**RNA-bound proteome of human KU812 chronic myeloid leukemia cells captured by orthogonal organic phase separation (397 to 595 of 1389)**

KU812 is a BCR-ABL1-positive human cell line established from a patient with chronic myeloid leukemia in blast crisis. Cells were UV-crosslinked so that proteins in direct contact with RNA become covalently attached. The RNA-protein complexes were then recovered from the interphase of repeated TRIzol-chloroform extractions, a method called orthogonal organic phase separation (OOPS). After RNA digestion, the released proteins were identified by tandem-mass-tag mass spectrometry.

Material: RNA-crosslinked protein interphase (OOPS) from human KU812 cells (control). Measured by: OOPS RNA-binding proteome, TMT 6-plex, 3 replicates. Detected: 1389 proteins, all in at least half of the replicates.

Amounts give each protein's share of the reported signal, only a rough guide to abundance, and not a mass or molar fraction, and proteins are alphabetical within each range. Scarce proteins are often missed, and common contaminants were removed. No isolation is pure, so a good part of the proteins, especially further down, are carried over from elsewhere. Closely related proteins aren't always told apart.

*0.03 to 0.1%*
- ABCF1 (ATP binding cassette subfamily F member 1)
- AIMP1 (Aminoacyl tRNA synthase complex-interacting multifunctional protein 1) | usual location: nucleus and cytoplasm
- ANXA1 (Annexin A1) | usual location: nucleus and cytoplasm
- ANXA5 (Annexin A5)
- ANXA7 (Annexin A7)
- APRT (Adenine phosphoribosyltransferase) | usual location: cytoplasm
- ARL6IP4 (ADP-ribosylation factor-like protein 6-interacting protein 4)
- ATIC (Bifunctional purine biosynthesis protein ATIC) | usual location: cytoplasm and cytosol
- ATP6AP1 (V-type proton ATPase subunit S1) | usual location: endoplasmic reticulum and cytoplasmic vesicle
- BOD1L1 (Biorientation of chromosomes in cell division 1 like 1)
- BST2 (Bone marrow stromal antigen 2) | usual location: Golgi and cell membrane
- BUD23 (18S rRNA (guanine-N(7))-methyltransferase) | usual location: nucleus and nucleoplasm
- BZW2 (eIF5-mimic protein 1) | usual location: cytoplasm
- C9orf78 (Splicing factor C9orf78) | usual location: nucleus and chromosome
- CA1 (Carbonic anhydrase)
- CARS1 (cysteine--tRNA ligase)
- CAVIN1 (Caveolae-associated protein 1) | usual location: membrane and caveola
- CBX5 (Chromobox protein homolog 5) | usual location: nucleus and chromosome
- CCAR2 (Cell cycle and apoptosis regulator protein 2) | usual location: nucleus and cytoplasm
- CCDC124 (Coiled-coil domain-containing protein 124) | usual location: cytoplasm and cytoskeleton
- CD63 (Tetraspanin)
- CDK1 (Cyclin-dependent kinase 1) | usual location: nucleus and cytoplasm
- CEBPZ (CCAAT/enhancer-binding protein zeta) | usual location: nucleus
- CIRBP (Cold-inducible RNA-binding protein)
- CLASRP (CLK4 associating serine/arginine rich protein)
- CNBP (CCHC-type zinc finger nucleic acid binding protein) | usual location: nucleus and cytoplasm
- COX4I1 (Cytochrome c oxidase subunit 4 isoform 1, mitochondrial) | usual location: mitochondrion
- CPSF6 (Cleavage and polyadenylation specificity factor subunit 6)
- CRKL (Crk-like protein)
- CS (Citrate synthase, mitochondrial) | usual location: mitochondrion
- CYCS (Cytochrome c)
- DAZAP1 (DAZ-associated protein 1) | usual location: cytoplasm and nucleus
- DDX18 (ATP-dependent RNA helicase DDX18) | usual location: nucleus and nucleolus
- DDX27 (Probable ATP-dependent RNA helicase DDX27) | usual location: nucleus and nucleolus
- DDX54 (ATP-dependent RNA helicase DDX54) | usual location: nucleus and nucleolus
- DDX56 (Probable ATP-dependent RNA helicase DDX56) | usual location: nucleus and nucleolus
- DHX30 (RNA helicase)
- DNAJA1 (DnaJ homolog subfamily A member 1) | usual location: membrane and cytoplasm
- DNAJC7 (DnaJ heat shock protein family (Hsp40) member C7)
- DNAJC9 (DnaJ homolog subfamily C member 9) | usual location: nucleus and cytoplasm
- DNTTIP2 (Deoxynucleotidyltransferase terminal-interacting protein 2) | usual location: nucleus and nucleolus
- EDF1 (Endothelial differentiation-related factor 1) | usual location: cytoplasm and nucleus
- EIF3G (Eukaryotic translation initiation factor 3 subunit G) | usual location: cytoplasm and nucleus
- EIF4G2 (Eukaryotic translation initiation factor 4 gamma 2)
- EIF5 (Eukaryotic translation initiation factor 5) | usual location: cytoplasm
- EIF5A (Eukaryotic translation initiation factor 5A)
- ENO3 (Beta-enolase) | usual location: cytoplasm
- ERP29 (Endoplasmic reticulum resident protein 29) | usual location: endoplasmic reticulum and melanosome
- ETFA (Electron transfer flavoprotein subunit alpha)
- ETFB (Electron transfer flavoprotein subunit beta) | usual location: mitochondrion
- EWSR1 (EWS RNA binding protein 1)
- FAM120A (Family with sequence similarity 120A)
- FAM98A (Family with sequence similarity 98 member A)
- FDPS (Farnesyl pyrophosphate synthase) | usual location: cytoplasm
- FH (Fumarate hydratase, mitochondrial)
- FTSJ3 (pre-rRNA 2'-O-ribose RNA methyltransferase FTSJ3) | usual location: nucleus and nucleolus
- FXR1 (RNA-binding protein FXR1)
- G3BP2 (Ras GTPase-activating protein-binding protein 2) | usual location: cytoplasm and stress granule
- GANAB (Neutral alpha-glucosidase AB) | usual location: endoplasmic reticulum and Golgi
- GARS1 (Glycine--tRNA ligase)
- GP1BB (Platelet glycoprotein Ib beta chain) | usual location: membrane
- GSTO1 (Glutathione S-transferase omega-1) | usual location: cytoplasm and cytosol
- GTF2A1 (Transcription initiation factor IIA subunit 1) | usual location: nucleus
- GTF2F1 (Transcription initiation factor IIF subunit alpha)
- GTPBP4 (GTP-binding protein 4) | usual location: nucleus and nucleolus
- H1-10 (Histone H1.10) | usual location: nucleus and chromosome
- H2AX (Histone H2AX) | usual location: nucleus and chromosome
- H2BC21 (Histone H2B type 2-E) | usual location: nucleus and chromosome
- HDGF (Hepatoma-derived growth factor) | usual location: nucleus and cytoplasm
- HEMGN (Hemogen) | usual location: nucleus
- HIRIP3 (HIRA-interacting protein 3) | usual location: nucleus
- HMGA1 (High mobility group protein HMG-I/HMG-Y) | usual location: nucleus and chromosome
- HNRNPUL2 (Heterogeneous nuclear ribonucleoprotein U-like protein 2) | usual location: nucleus
- HP1BP3 (Heterochromatin protein 1 binding protein 3)
- IGF2BP2 (Insulin-like growth factor 2 mRNA-binding protein 2) | usual location: nucleus and cytoplasm
- IMMT (MICOS complex subunit MIC60)
- IPO7 (Importin-7) | usual location: cytoplasm and nucleus
- KIF23 (Kinesin-like protein)
- LAMP1 (Lysosome-associated membrane glycoprotein 1) | usual location: lysosome and endosome membrane
- LAP3 (Cytosol aminopeptidase) | usual location: cytoplasm
- LASP1 (LIM and SH3 domain protein 1) | usual location: cytoplasm and cell cortex
- LEO1 (RNA polymerase-associated protein LEO1) | usual location: nucleus
- LGALS1 (Galectin-1) | usual location: secreted and extracellular space
- LONP1 (Lon protease homolog, mitochondrial)
- LTV1 (Protein LTV1 homolog) | usual location: cytoplasm
- MAPK1 (Mitogen-activated protein kinase 1) | usual location: cytoplasm and cytoskeleton
- MAPRE1 (Microtubule-associated protein RP/EB family member 1) | usual location: cytoplasm and cytoskeleton
- MARS1 (Methionine--tRNA ligase, cytoplasmic) | usual location: cytoplasm and cytosol
- MBNL1 (Muscleblind like splicing regulator 1)
- MCM3 (DNA replication licensing factor MCM3) | usual location: nucleus and chromosome
- MCM4 (DNA replication licensing factor MCM4) | usual location: nucleus and chromosome
- MCM7 (DNA replication licensing factor MCM7) | usual location: nucleus and chromosome
- MOB1B (MOB kinase activator 1B) | usual location: cytoplasm and nucleus
- MPHOSPH10 (U3 small nucleolar ribonucleoprotein protein MPP10) | usual location: nucleus and nucleolus
- MRPL13 (Large ribosomal subunit protein uL13m) | usual location: mitochondrion
- MRPL37 (Large ribosomal subunit protein mL37) | usual location: mitochondrion
- MRPS18A (Mitochondrial ribosomal protein S18A)
- MSI2 (Musashi RNA binding protein 2)
- NANS (N-acetylneuraminate-9-phosphate synthase)
- NHP2 (H/ACA ribonucleoprotein complex subunit 2) | usual location: nucleus and nucleolus
- NIFK (MKI67 FHA domain-interacting nucleolar phosphoprotein) | usual location: nucleus and nucleolus
- NOP16 (Nucleolar protein 16) | usual location: nucleus and nucleolus
- NOP2 (28S rRNA (cytosine(4447)-C(5))-methyltransferase) | usual location: nucleus and nucleolus
- NUMA1 (Nuclear mitotic apparatus protein 1) | usual location: nucleus and nucleoplasm
- OAT (Ornithine aminotransferase, mitochondrial) | usual location: mitochondrion
- PABPN1 (Polyadenylate-binding protein 2) | usual location: nucleus and cytoplasm
- PAK2 (Serine/threonine-protein kinase PAK 2) | usual location: cytoplasm and nucleus
- PBK (Lymphokine-activated killer T-cell-originated protein kinase)
- PCBP3 (Poly(rC) binding protein 3)
- PCMT1 (Protein-L-isoaspartate(D-aspartate) O-methyltransferase) | usual location: cytoplasm and cytosol
- PCNA (Proliferating cell nuclear antigen) | usual location: nucleus
- PDLIM1 (PDZ and LIM domain protein 1) | usual location: cytoplasm and cytoskeleton
- PLIN3 (Perilipin-3) | usual location: lipid droplet and endosome membrane
- PNISR (Arginine/serine-rich protein PNISR) | usual location: nucleus
- POLDIP3 (Polymerase delta-interacting protein 3) | usual location: nucleus and cytoplasm
- PPIB (Peptidyl-prolyl cis-trans isomerase)
- PPIF (Peptidyl-prolyl cis-trans isomerase F, mitochondrial) | usual location: mitochondrion
- PPM1G (Protein phosphatase 1G) | usual location: cytoplasm and membrane
- PPP2R1A (Protein phosphatase 2 scaffold subunit Aalpha)
- PRC1 (Protein regulator of cytokinesis 1) | usual location: nucleus and cytoplasm
- PRDX2 (Peroxiredoxin-2) | usual location: cytoplasm
- PRKCSH (Glucosidase 2 subunit beta)
- PRKDC (DNA-dependent protein kinase catalytic subunit) | usual location: nucleus and nucleolus
- PSMA6 (Proteasome subunit alpha type-6) | usual location: cytoplasm and nucleus
- PSMC1 (26S proteasome regulatory subunit 4) | usual location: cytoplasm and nucleus
- PSMC6 (Proteasome 26S subunit, ATPase 6)
- PSMD11 (26S proteasome non-ATPase regulatory subunit 11) | usual location: nucleus and cytoplasm
- PTBP3 (Polypyrimidine tract-binding protein 3)
- PTMS (Parathymosin)
- PUM3 (Pumilio homolog 3) | usual location: nucleus and nucleolus
- PURA (Transcriptional activator protein Pur-alpha) | usual location: nucleus
- PURB (Transcriptional regulator protein Pur-beta) | usual location: nucleus
- QKI (KH domain-containing RNA-binding protein QKI) | usual location: nucleus and cytoplasm
- RANGAP1 (Ran GTPase-activating protein 1) | usual location: cytoplasm and nucleus
- RAP1B (Ras-related protein Rap-1b) | usual location: cell membrane and cytoplasm
- RAVER1 (Ribonucleoprotein, PTB binding 1)
- RBBP4 (Histone-binding protein RBBP4) | usual location: nucleus and chromosome
- RBM15 (RNA binding motif protein 15)
- RBM3 (RNA-binding protein 3) | usual location: nucleus and cytoplasm
- RBMXL1 (RNA binding motif protein, X-linked-like-1) | usual location: nucleus
- RFC4 (Replication factor C subunit 4) | usual location: nucleus
- RHOC (Ras homolog family member C)
- RIOK2 (Serine/threonine-protein kinase RIO2) | usual location: cytoplasm
- RNASET2 (Ribonuclease T2)
- RPL10 (Ribosomal protein L10)
- RPL11 (Large ribosomal subunit protein uL5)
- RPL12 (Large ribosomal subunit protein uL11) | usual location: cytoplasm
- RPL13 (Large ribosomal subunit protein eL13) | usual location: cytoplasm
- RPL18 (Ribosomal protein L18)
- RPL19 (Ribosomal protein L19)
- RPL22 (Large ribosomal subunit protein eL22) | usual location: cytoplasm
- RPL23 (Large ribosomal subunit protein uL14) | usual location: cytoplasm
- RPL27A (Large ribosomal subunit protein uL15) | usual location: cytoplasm
- RPL30 (Large ribosomal subunit protein eL30) | usual location: cytoplasm
- RPL35 (Large ribosomal subunit protein uL29) | usual location: cytoplasm
- RPL37 (Large ribosomal subunit protein eL37) | usual location: cytoplasm
- RPL7L1 (Ribosomal protein uL30-like)
- RPS20 (Small ribosomal subunit protein uS10) | usual location: cytoplasm
- RPS23 (Small ribosomal subunit protein uS12) | usual location: cytoplasm and cytosol
- RPS26 (Small ribosomal subunit protein eS26) | usual location: cytoplasm and cytosol
- RRBP1 (Ribosome-binding protein 1) | usual location: endoplasmic reticulum
- RRP15 (RRP15-like protein)
- RRP8 (Ribosomal RNA-processing protein 8) | usual location: nucleus and nucleolus
- RTN4 (Reticulon-4) | usual location: endoplasmic reticulum and cell membrane
- RUVBL1 (RuvB-like 1) | usual location: nucleus and nucleoplasm
- S100A8 (Protein S100-A8) | usual location: secreted and cytoplasm
- S100A9 (Protein S100-A9) | usual location: secreted and cytoplasm
- SART1 (U4/U6.U5 tri-snRNP-associated protein 1) | usual location: nucleus
- SCARB2 (Scavenger receptor class B member 2)
- SEC61B (Protein transport protein Sec61 subunit beta) | usual location: endoplasmic reticulum
- SHMT2 (Serine hydroxymethyltransferase, mitochondrial) | usual location: mitochondrion and cytoplasm
- SNRPA1 (U2 small nuclear ribonucleoprotein A') | usual location: nucleus
- SNRPB (Small nuclear ribonucleoprotein-associated proteins B and B') | usual location: cytoplasm and cytosol
- SPN (Leukosialin) | usual location: membrane and cell projection
- SPTA1 (Spectrin alpha chain, erythrocytic 1) | usual location: cytoplasm and cytoskeleton
- SRP68 (Signal recognition particle subunit SRP68) | usual location: cytoplasm and nucleus
- SRP72 (Signal recognition particle subunit SRP72) | usual location: cytoplasm and endoplasmic reticulum
- SRPK1 (SRSF protein kinase 1)
- SRRM1 (Serine and arginine repetitive matrix 1)
- SSR1 (Translocon-associated protein subunit alpha)
- ST13 (Hsc70-interacting protein) | usual location: cytoplasm
- STAU1 (Double-stranded RNA-binding protein Staufen homolog 1) | usual location: cytoplasm and rough endoplasmic reticulum
- SUMO2 (Small ubiquitin-related modifier 2) | usual location: nucleus and pml body
- TAF15 (TATA-binding protein-associated factor 2N) | usual location: nucleus and cytoplasm
- TAGLN2 (Transgelin-2)
- TBRG4 (FAST kinase domain-containing protein 4) | usual location: mitochondrion
- TCERG1 (Transcription elongation regulator 1)
- THUMPD1 (THUMP domain-containing protein 1)
- TIMM44 (Mitochondrial import inner membrane translocase subunit TIM44) | usual location: mitochondrion
- TPM4 (Tropomyosin alpha-4 chain) | usual location: cytoplasm and cytoskeleton
- TRA2A (Transformer-2 protein homolog alpha) | usual location: nucleus
- U2AF1 (Splicing factor U2AF 35 kDa subunit) | usual location: nucleus
- VDAC2 (Non-selective voltage-gated ion channel VDAC2) | usual location: mitochondrion and membrane
- VIM (Vimentin) | usual location: cytoplasm and cytoskeleton
- VPS35 (Vacuolar protein sorting-associated protein 35) | usual location: cytoplasm and membrane
- VRK1 (VRK serine/threonine kinase 1)
- XPO5 (Exportin-5) | usual location: nucleus and cytoplasm
- XRN2 (5'-3' exoribonuclease 2) | usual location: nucleus and nucleolus
- ZC3H11A (Zinc finger CCCH domain-containing protein 11A) | usual location: nucleus